## Arabidopsis thaliana PAP18 (Purple acid phosphatase 18)

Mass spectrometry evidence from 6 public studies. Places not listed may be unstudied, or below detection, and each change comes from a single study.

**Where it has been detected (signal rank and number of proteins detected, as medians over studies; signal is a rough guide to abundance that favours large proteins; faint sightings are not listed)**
* seedling; #3700 of 5700 (2 studies, 3500 to 3900)
* seed; #5000 of 7800 (1 study)

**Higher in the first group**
* phosphate vs phosphite — Arabidopsis thaliana suspension cell cultures — 2.4-fold (n=4)
* 150 mM NaCl for 2 days vs untreated, in Col-0 — seedlings of Arabidopsis thaliana Col-0 — 4.2-fold (n=3)
* 150 mM NaCl for 2 days vs untreated, in bes1-D — seedlings of Arabidopsis thaliana bes1-D mutant — 5-fold (n=3)

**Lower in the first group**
* nitrogen starvation vs control with nitrogen, in atg5 knockout — Arabidopsis thaliana plants — 5.3-fold (n=4)
* nitrogen starvation vs control with nitrogen, in atg7 knockout — Arabidopsis thaliana plants — 3.5-fold (n=4)